Title: Danio rerio stx7l Syntaxin 7-like

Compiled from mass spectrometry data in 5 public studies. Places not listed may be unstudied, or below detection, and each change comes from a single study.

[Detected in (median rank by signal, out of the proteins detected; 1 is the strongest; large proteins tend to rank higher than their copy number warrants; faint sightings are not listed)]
- larval trunk | rank 2100 of 5700 (1 study)
- embryo | rank 2900 of 7700 (1 study)
- liver | rank 2900 of 5200 (1 study)
- ventricle | rank 3300 of 5000 (1 study)
- atrium | rank 3700 of 5300 (1 study)
- larva | rank 4200 of 6000 (1 study)